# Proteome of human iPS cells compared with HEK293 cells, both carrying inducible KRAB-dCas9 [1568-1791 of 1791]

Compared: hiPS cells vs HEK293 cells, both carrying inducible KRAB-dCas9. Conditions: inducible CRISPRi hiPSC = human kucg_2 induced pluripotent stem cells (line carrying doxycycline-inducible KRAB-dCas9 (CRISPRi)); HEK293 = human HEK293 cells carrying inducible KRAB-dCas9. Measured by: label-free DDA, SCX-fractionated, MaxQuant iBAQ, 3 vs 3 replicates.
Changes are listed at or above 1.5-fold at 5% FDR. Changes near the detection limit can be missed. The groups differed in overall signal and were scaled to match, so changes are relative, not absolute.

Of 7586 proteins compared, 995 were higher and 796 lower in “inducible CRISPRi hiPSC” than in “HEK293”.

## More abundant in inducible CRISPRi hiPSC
Gene	Protein	Fold change	q
CSRP2	Cysteine and glycine-rich protein 2	2.4-fold	0.008
ERLIN2	Erlin-2	2.4-fold	0.005
SETD3	Actin-histidine N-methyltransferase	2.4-fold	0.03
ACAA2	3-ketoacyl-CoA thiolase, mitochondrial	2.4-fold	0.009
PHGDH	D-3-phosphoglycerate dehydrogenase	2.4-fold	0.0008
NUCB1	Nucleobindin-1	2.4-fold	0.01
G6PD	Glucose-6-phosphate 1-dehydrogenase	2.4-fold	0.003
TM9SF2	Transmembrane 9 superfamily member 2	2.4-fold	0.01
MSN	Moesin	2.4-fold	0.007
ATL2	Atlastin-2	2.4-fold	0.009
C11orf98	Uncharacterized protein C11orf98	2.4-fold	0.04
MYL12A/MYL12B	Myosin regulatory light chain 12A	2.4-fold	0.003
PSME1	Proteasome activator complex subunit 1	2.4-fold	0.005
UGDH	UDP-glucose 6-dehydrogenase	2.4-fold	0.002
MORC2	ATPase MORC2	2.4-fold	0.03
SP3	Transcription factor Sp3	2.4-fold	0.04
TXNL1	Thioredoxin-like protein 1	2.3-fold	0.004
PDIA6	Protein disulfide-isomerase A6	2.3-fold	0.001
HMGA2	High mobility group protein HMGI-C	2.3-fold	0.05
TMEM165	Putative divalent cation/proton antiporter TMEM165	2.3-fold	0.04
WDHD1	WD repeat and HMG-box DNA-binding protein 1	2.3-fold	0.02
ATP13A1	Endoplasmic reticulum transmembrane helix translocase	2.3-fold	0.03
PXN	Paxillin	2.3-fold	0.03
SET	Protein SET	2.3-fold	0.01
EIF4E	Eukaryotic translation initiation factor 4E	2.3-fold	0.002
PGM1	Phosphoglucomutase-1	2.3-fold	0.004
GALNT2	Polypeptide N-acetylgalactosaminyltransferase 2	2.3-fold	0.01
GSTP1	Glutathione S-transferase P	2.3-fold	0.002
HSPA9	Stress-70 protein, mitochondrial	2.3-fold	0.001
HDHD5	Haloacid dehalogenase-like hydrolase domain-containing 5	2.3-fold	0.04
ACAT2	Acetyl-CoA acetyltransferase, cytosolic	2.3-fold	0.002
MTAP	S-methyl-5'-thioadenosine phosphorylase	2.3-fold	0.008
PRRC1	Protein PRRC1	2.3-fold	0.005
ARID1A	AT-rich interactive domain-containing protein 1A	2.3-fold	0.04
RALA	Ras-related protein Ral-A	2.3-fold	0.03
LRBA	Lipopolysaccharide-responsive and beige-like anchor protein	2.2-fold	0.02
CIAO2A	Cytosolic iron-sulfur assembly component 2A	2.2-fold	0.04
GABARAPL1	Gamma-aminobutyric acid receptor-associated protein-like 1	2.2-fold	0.03
PFN1	Profilin-1	2.2-fold	0.002
TM9SF4	Transmembrane 9 superfamily member 4	2.2-fold	0.02
PDXDC1	Pyridoxal-dependent decarboxylase domain-containing protein 1	2.2-fold	0.02
OGA	Protein O-GlcNAcase	2.2-fold	0.03
CTNND1	Catenin delta-1	2.2-fold	0.002
ME2	NAD-dependent malic enzyme, mitochondrial	2.2-fold	0.01
PIK3C2A	Phosphatidylinositol 4-phosphate 3-kinase C2 domain-containing subunit alpha	2.2-fold	0.03
AGO2	Protein argonaute-2	2.2-fold	0.02
HK1	Hexokinase-1	2.2-fold	0.003
MAP4K4	non-specific serine/threonine protein kinase	2.2-fold	0.02
ALDH7A1	Alpha-aminoadipic semialdehyde dehydrogenase	2.2-fold	0.002
FKBP10	Peptidyl-prolyl cis-trans isomerase FKBP10	2.2-fold	0.01
STOM	Stomatin	2.2-fold	0.01
NASP	Nuclear autoantigenic sperm protein	2.2-fold	0.003
GNG12	Guanine nucleotide-binding protein G(I)/G(S)/G(O) subunit gamma-12	2.2-fold	0.005
AP1S2	AP-1 complex subunit sigma-2	2.2-fold	0.02
TOP2A	DNA topoisomerase 2-alpha	2.2-fold	0.002
TMEM97	Sigma intracellular receptor 2	2.2-fold	0.03
FNBP1L	Formin-binding protein 1-like	2.2-fold	0.03
MSH2	DNA mismatch repair protein Msh2	2.2-fold	0.003
LCMT1	Leucine carboxyl methyltransferase 1	2.1-fold	0.03
RBPJ	Recombining binding protein suppressor of hairless	2.1-fold	0.02
DNAJA1	DnaJ homolog subfamily A member 1	2.1-fold	0.02
GFUS	GDP-L-fucose synthase	2.1-fold	0.02
PRDX5	Peroxiredoxin-5, mitochondrial	2.1-fold	0.004
PDHB	Pyruvate dehydrogenase E1 component subunit beta, mitochondrial	2.1-fold	0.002
PPT1	Palmitoyl-protein thioesterase 1	2.1-fold	0.009
TMX2	Thioredoxin-related transmembrane protein 2	2.1-fold	0.006
RPS15	Small ribosomal subunit protein uS19	2.1-fold	0.01
CARHSP1	Calcium-regulated heat-stable protein 1	2.1-fold	0.007
SEPTIN6	Septin-6	2.1-fold	0.04
UFM1	Ubiquitin-fold modifier 1	2.1-fold	0.02
PPIL3	Peptidyl-prolyl cis-trans isomerase-like 3	2.1-fold	0.02
DHX29	ATP-dependent RNA helicase DHX29	2.1-fold	0.03
GOLGA2	Golgin subfamily A member 2	2.1-fold	0.04
LAMTOR2	Ragulator complex protein LAMTOR2	2.1-fold	0.03
TIMM44	Mitochondrial import inner membrane translocase subunit TIM44	2-fold	0.006
CLPTM1	Putative lipid scramblase CLPTM1	2-fold	0.05
SPTLC2	Serine palmitoyltransferase 2	2-fold	0.02
GFPT1	Glutamine--fructose-6-phosphate aminotransferase [isomerizing] 1	2-fold	0.01
HSP90B1	Endoplasmin	2-fold	0.002
CHEK2	Serine/threonine-protein kinase Chk2	2-fold	0.03
PPP2R5E	Serine/threonine-protein phosphatase 2A 56 kDa regulatory subunit epsilon isoform	2-fold	0.04
XRN2	5'-3' exoribonuclease 2	2-fold	0.02
GSTZ1	Maleylacetoacetate isomerase	2-fold	0.03
MPDU1	Mannose-P-dolichol utilization defect 1 protein	2-fold	0.05
DNASE2	Deoxyribonuclease-2-alpha	2-fold	0.05
ATP5PF	ATP synthase peripheral stalk subunit F6, mitochondrial	2-fold	0.04
PAPSS1	Bifunctional 3'-phosphoadenosine 5'-phosphosulfate synthase 1	2-fold	0.01
CPD	Carboxypeptidase D	2-fold	0.04
ACTC1/ACTA1	Actin, alpha cardiac muscle 1	2-fold	0.02
NDUFAB1	Acyl carrier protein, mitochondrial	1.9-fold	0.02
RIOK2	Serine/threonine-protein kinase RIO2	1.9-fold	0.05
HUWE1	E3 ubiquitin-protein ligase HUWE1	1.9-fold	0.03
GET3	ATPase GET3	1.9-fold	0.02
PGK1	Phosphoglycerate kinase 1	1.9-fold	0.01
FLOT1	Flotillin-1	1.9-fold	0.03
GAPDH	Glyceraldehyde-3-phosphate dehydrogenase	1.9-fold	0.003
NPM3	Nucleoplasmin-3	1.9-fold	0.02
MSH6	DNA mismatch repair protein Msh6	1.9-fold	0.05
NSDHL	Sterol-4-alpha-carboxylate 3-dehydrogenase, decarboxylating	1.9-fold	0.01
TMED10	Transmembrane emp24 domain-containing protein 10	1.9-fold	0.01
ECH1	Delta(3,5)-Delta(2,4)-dienoyl-CoA isomerase, mitochondrial	1.9-fold	0.01
LRPPRC	Leucine-rich PPR motif-containing protein, mitochondrial	1.9-fold	0.003
UTP20	Small subunit processome component 20 homolog	1.9-fold	0.05
UGGT1	UDP-glucose:glycoprotein glucosyltransferase 1	1.9-fold	0.02
PTGR1	Prostaglandin reductase 1	1.9-fold	0.04
TUBA1B	Tubulin alpha-1B chain	1.9-fold	0.005
TBCD	Tubulin-specific chaperone D	1.9-fold	0.02
NOP9	Nucleolar protein 9	1.9-fold	0.04
BACC1	BPTF-associated chromatin complex component 1	1.9-fold	0.04
NOMO2/NOMO3	BOS complex subunit NOMO2	1.9-fold	0.02
LSM6	U6 snRNA-associated Sm-like protein LSm6	1.9-fold	0.01
DPP3	Dipeptidyl peptidase 3	1.9-fold	0.03
RSU1	Ras suppressor protein 1	1.9-fold	0.03
SLTM	SAFB-like transcription modulator	1.9-fold	0.03
BID	BH3-interacting domain death agonist	1.9-fold	0.04
URM1	Ubiquitin-related modifier 1	1.9-fold	0.05
SEC61B	Protein transport protein Sec61 subunit beta	1.9-fold	0.02
MAP7D1	MAP7 domain-containing protein 1	1.9-fold	0.05
RAB11B	Ras-related protein Rab-11B	1.9-fold	0.02
MYH9	Myosin-9	1.9-fold	0.003
ATP5ME	ATP synthase F(0) complex subunit e, mitochondrial	1.9-fold	0.04
PTPA	Serine/threonine-protein phosphatase 2A activator	1.9-fold	0.01
HSBP1	Heat shock factor-binding protein 1	1.9-fold	0.01
YWHAH	14-3-3 protein eta	1.9-fold	0.006
APEX1	DNA repair nuclease/redox regulator APEX1	1.9-fold	0.01
TMED2	Transmembrane emp24 domain-containing protein 2	1.9-fold	0.009
ACTG1	Actin, cytoplasmic 2	1.8-fold	0.008
STOML2	Stomatin-like protein 2, mitochondrial	1.8-fold	0.02
HSPA8	Heat shock cognate 71 kDa protein	1.8-fold	0.002
CAPNS1	Calpain small subunit 1	1.8-fold	0.006
CD63	CD63 antigen	1.8-fold	0.02
PGAM1	Phosphoglycerate mutase 1	1.8-fold	0.02
DBI	Acyl-CoA-binding protein	1.8-fold	0.04
ANXA5	Annexin A5	1.8-fold	0.007
TUBB4B	Tubulin beta-4B chain	1.8-fold	0.01
CALR	Calreticulin	1.8-fold	0.04
SURF4	Surfeit locus protein 4	1.8-fold	0.02
ATP6AP2	Renin receptor	1.8-fold	0.02
RAB1A	Ras-related protein Rab-1A	1.8-fold	0.02
P4HB	Protein disulfide-isomerase	1.8-fold	0.009
MGME1	Mitochondrial genome maintenance exonuclease 1	1.8-fold	0.03
HSD17B12	Very-long-chain 3-oxoacyl-CoA reductase	1.8-fold	0.02
DDX6	Probable ATP-dependent RNA helicase DDX6	1.8-fold	0.01
CAPRIN1	Caprin-1	1.8-fold	0.01
SEPTIN9	Septin-9	1.8-fold	0.03
DNAJA2	DnaJ homolog subfamily A member 2	1.8-fold	0.01
SMARCD1	SWI/SNF-related matrix-associated actin-dependent regulator of chromatin subfamily D member 1	1.8-fold	0.04
SRP19	Signal recognition particle 19 kDa protein	1.7-fold	0.03
MAP1B	Microtubule-associated protein 1B	1.7-fold	0.03
CEBPZ	CCAAT/enhancer-binding protein zeta	1.7-fold	0.02
PCBP1	Poly(rC)-binding protein 1	1.7-fold	0.03
KPNA2	Importin subunit alpha-1	1.7-fold	0.008
PTRH2	Peptidyl-tRNA hydrolase 2, mitochondrial	1.7-fold	0.02
HSPD1	60 kDa heat shock protein, mitochondrial	1.7-fold	0.006
DAZAP1	DAZ-associated protein 1	1.7-fold	0.02
LONP1	Lon protease homolog, mitochondrial	1.7-fold	0.01
VDAC2	Non-selective voltage-gated ion channel VDAC2	1.7-fold	0.01
YBX1	Y-box-binding protein 1	1.7-fold	0.005
TUBA1A/TUBA3D/TUBA3C	Tubulin alpha-1A chain	1.7-fold	0.02
GNAI2	Guanine nucleotide-binding protein G(i) subunit alpha-2	1.7-fold	0.04
IQGAP1	Ras GTPase-activating-like protein IQGAP1	1.7-fold	0.01
RTN4	Reticulon-4	1.7-fold	0.03
UBE2C	Ubiquitin-conjugating enzyme E2 C	1.7-fold	0.03
ARF4	ADP-ribosylation factor 4	1.7-fold	0.04
ERG28	Ergosterol biosynthetic protein 28 homolog	1.7-fold	0.04
NCLN	BOS complex subunit NCLN	1.7-fold	0.03
YTHDF3	YTH domain-containing family protein 3	1.7-fold	0.05
TPP2	Tripeptidyl-peptidase 2	1.7-fold	0.04
UQCRC2	Cytochrome b-c1 complex subunit 2, mitochondrial	1.7-fold	0.02
SRP14	Signal recognition particle 14 kDa protein	1.7-fold	0.009
GOT1	Aspartate aminotransferase, cytoplasmic	1.7-fold	0.02
HSPA4	Heat shock 70 kDa protein 4	1.6-fold	0.02
UBE2I	SUMO-conjugating enzyme UBC9	1.6-fold	0.03
PHB2	Prohibitin-2	1.6-fold	0.01
ARL3	ADP-ribosylation factor-like protein 3	1.6-fold	0.01
RDH11	Retinol dehydrogenase 11	1.6-fold	0.04
MYL6	Myosin light polypeptide 6	1.6-fold	0.03
TNPO3	Transportin-3	1.6-fold	0.03
CLPX	ATP-dependent clpX-like chaperone, mitochondrial	1.6-fold	0.05
MYL6B	Myosin light chain 6B	1.6-fold	0.009
LMNB2	Lamin-B2	1.6-fold	0.04
PSMD1	26S proteasome non-ATPase regulatory subunit 1	1.6-fold	0.02
ATIC	Bifunctional purine biosynthesis protein ATIC	1.6-fold	0.009
PSMD8	26S proteasome non-ATPase regulatory subunit 8	1.6-fold	0.05
GARS1	Glycine--tRNA ligase	1.6-fold	0.02
MT-ATP6	ATP synthase F(0) complex subunit a	1.6-fold	0.02
HSP90AB1	Heat shock protein HSP 90-beta	1.6-fold	0.01
AFG3L2	Mitochondrial inner membrane m-AAA protease component AFG3L2	1.6-fold	0.03
AP2B1	AP-2 complex subunit beta	1.6-fold	0.02
EEF1D	Elongation factor 1-delta	1.6-fold	0.02
NPM1	Nucleophosmin	1.6-fold	0.04
UQCRC1	Cytochrome b-c1 complex subunit 1, mitochondrial	1.5-fold	0.04
USP5	Ubiquitin carboxyl-terminal hydrolase 5	1.5-fold	0.03
NAPA	Alpha-soluble NSF attachment protein	1.5-fold	0.04

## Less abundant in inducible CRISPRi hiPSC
Gene	Name	Fold change	q
NSUN2	RNA cytosine C(5)-methyltransferase NSUN2	1.7-fold	0.02
PFKL	ATP-dependent 6-phosphofructokinase, liver type	1.7-fold	0.04
RUVBL1	RuvB-like 1	1.7-fold	0.008
BRIX1	Ribosome biogenesis protein BRX1 homolog	1.7-fold	0.03
STUB1	E3 ubiquitin-protein ligase CHIP	1.7-fold	0.05
SNX6	Sorting nexin-6	1.6-fold	0.03
FMC1/LUC7L2	Protein FMC1 homolog	1.6-fold	0.02
NDRG3	Protein NDRG3	1.6-fold	0.04
YARS2	Tyrosine--tRNA ligase, mitochondrial	1.6-fold	0.05
NDUFA9	NADH dehydrogenase [ubiquinone] 1 alpha subcomplex subunit 9, mitochondrial	1.6-fold	0.05
ABCF2	ATP-binding cassette sub-family F member 2	1.6-fold	0.04
CDC37	Hsp90 co-chaperone Cdc37	1.6-fold	0.02
DKC1	H/ACA ribonucleoprotein complex subunit DKC1	1.6-fold	0.04
PITPNB	Phosphatidylinositol transfer protein beta isoform	1.6-fold	0.04
RAB21	Ras-related protein Rab-21	1.6-fold	0.03
RNASEH2C	Ribonuclease H2 subunit C	1.6-fold	0.05
PRMT5	Protein arginine N-methyltransferase 5	1.6-fold	0.01
SMC1A	Structural maintenance of chromosomes protein 1A	1.6-fold	0.02
UCHL3	Ubiquitin carboxyl-terminal hydrolase isozyme L3	1.6-fold	0.03
PRPF38A	Pre-mRNA-splicing factor 38A	1.6-fold	0.05
RUVBL2	RuvB-like 2	1.6-fold	0.03
PNN	Pinin	1.6-fold	0.03
NAXE	NAD(P)H-hydrate epimerase	1.6-fold	0.02
LTA4H	Leukotriene A-4 hydrolase	1.6-fold	0.02
GNL3	Guanine nucleotide-binding protein-like 3	1.6-fold	0.04
PRPF3	U4/U6 small nuclear ribonucleoprotein Prp3	1.6-fold	0.03
RO60	RNA-binding protein RO60	1.6-fold	0.03
ESD	S-formylglutathione hydrolase	1.5-fold	0.04
RCC1	Regulator of chromosome condensation	1.5-fold	0.04
ANXA11	Annexin A11	1.5-fold	0.04